**COPS5 COP9 signalosome subunit 5 in Macaca fascicularis**

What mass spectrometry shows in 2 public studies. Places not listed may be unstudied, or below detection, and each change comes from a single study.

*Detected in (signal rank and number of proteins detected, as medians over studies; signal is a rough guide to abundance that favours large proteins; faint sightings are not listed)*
- spinal cord | rank 1000 of 5200 (1 study)
- cerebral cortex | rank 1100 of 5300 (1 study)

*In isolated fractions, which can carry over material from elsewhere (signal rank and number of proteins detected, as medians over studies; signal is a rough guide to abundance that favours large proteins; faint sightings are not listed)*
- cerebral cortex, synaptosomes | rank 1900 of 7900 (1 study)